== Schizosaccharomyces pombe prp24 – U4/U6 snRNA-associated-splicing factor prp24 [Q9USY2] ==

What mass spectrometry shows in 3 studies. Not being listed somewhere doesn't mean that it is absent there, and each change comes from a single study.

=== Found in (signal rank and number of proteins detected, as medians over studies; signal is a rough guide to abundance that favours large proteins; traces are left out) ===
cultured cells; no. 1700 of 3600 (1 study)

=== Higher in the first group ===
thiamine (5 h, slp1 repression) vs 0 h [fission yeast p41-nmt1:slp1 cells grown in EMM]: 1.5x (n=4)
thiamine (6 h, slp1 repression) vs 0 h [fission yeast p41-nmt1:slp1 cells grown in EMM]: 1.6x (n=4)
phosphate-free medium for 24 h vs before starvation [Schizosaccharomyces pombe whole-cell lysates]: 1.4x